Title: Polar sugars and organic acids in serum of mice on a control diet (HILIC negative-mode LC-MS)

This panel profiles serum from C57BL/6 mice fed a standard diet for three weeks, the untreated group in a study of dietary galactooligosaccharide supplementation. Hydrophilic interaction chromatography retains very polar molecules. It therefore covers sugars, sugar alcohols and acids, and small organic acids of central metabolism.

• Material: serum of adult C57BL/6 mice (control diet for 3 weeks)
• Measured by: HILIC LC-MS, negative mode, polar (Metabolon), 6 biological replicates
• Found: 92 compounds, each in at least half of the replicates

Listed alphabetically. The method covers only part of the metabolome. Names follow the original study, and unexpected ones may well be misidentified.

compound	seen_in
2,3-Dihydroxybutyric acid	6/6
2,3-Dihydroxyisovaleric acid	6/6
2,6-Dihydroxybenzoic acid	6/6
2-Aminoadipic acid	6/6
2-Hydroxy-4-(methylthio)butanoic acid	6/6
2-Hydroxyadipic acid	6/6
2-Hydroxybutyric acid or 2-Hydroxyisobutyric acid	6/6
2-Hydroxyphenylacetic acid	6/6
2-Isopropylmalic acid	6/6
2-Keto-3-deoxygluconic acid	6/6
2-Oxoadipic acid	6/6
2-Oxoglutaric acid	6/6
3,4-Dihydroxybutyric acid	6/6
3-Hydroxy-3-methylglutaric acid	6/6
3-Hydroxyadipic acid (tentative)	6/6
3-Hydroxybutyric acid	6/6
3-Hydroxyisobutyric acid	6/6
3-Methylglutaconic acid	6/6
Acetylphosphate	6/6
Adipic acid	6/6
Allantoin	6/6
alpha-Ketoglutaramate (tentative)	6/6
Arabinose	4/6
Arabitol or Xylitol	6/6
Arabonic acid or Xylonic acid	6/6
Ascorbic acid 2-sulfate	6/6
Ascorbic acid 3-sulfate (tentative)	6/6
Caffeic acid sulfate	6/6
Dihydrocaffeic acid sulfate	6/6
Dihydroorotic acid	6/6
Erythritol	6/6
Erythronic acid (tentative)	6/6
Ethylmalonic acid	6/6
Fructose	6/6
Fumaric acid	6/6
Galactitol	6/6
Galactonic acid	6/6
Gluconic acid	6/6
Glucose	6/6
Glucuronic acid	6/6
Glutaric acid	6/6
Glyceric acid	6/6
Glycerophosphoethanolamine	6/6
Glycerophosphoglycerol	6/6
Glycerophosphoinositol (tentative)	6/6
Glycolic acid	6/6
Gulonic acid (tentative)	6/6
Hydantoin-5-propionic acid	6/6
Hypotaurine	6/6
Isocitric lactone	6/6
Lactic acid	6/6
Maleic acid	6/6
Malic acid	6/6
Malonic acid	6/6
Mannitol or Sorbitol	6/6
Mannonic acid (tentative)	6/6
Mannose	6/6
Methylmalonic acid	6/6
Methylsuccinic acid	6/6
Mevalonic acid	6/6
myo-Inositol	6/6
N-Acetylalanine	6/6
N-Acetylaspartic acid	6/6
N-Acetylglucosamine 6-phosphate	6/6
N-Acetylglycine	6/6
N-Acetylneuraminic acid	6/6
N-Acetylserine	6/6
N-Formylanthranilic acid	6/6
N2,N5-Diacetylornithine	6/6
N2-Acetyllysine	6/6
N6-Acetyllysine	6/6
Orotic acid	6/6
Orotidine	6/6
Phosphocreatine	6/6
Pimelic acid	6/6
Pyruvic acid	6/6
Ribitol	6/6
Ribonic acid	6/6
Ribose	4/6
Ribulonic acid or Xylulonic acid or Lyxonic acid (tentative)	6/6
Ribulose or Xylulose	3/6
S-Methylcysteine	6/6
S-Sulfocysteine	6/6
Salicylic acid	6/6
Sedoheptulose	6/6
Sphingosine 1-phosphate	6/6
Succinic acid	6/6
Sucrose	6/6
Taurine	6/6
Threonic acid	6/6
Tricarballylic acid	6/6
Xylose	4/6

The detected compounds include glucose and other sugars, sugar alcohols, ketone bodies such as 3-hydroxybutyric acid, and citric acid cycle intermediates including succinic, fumaric and malic acids.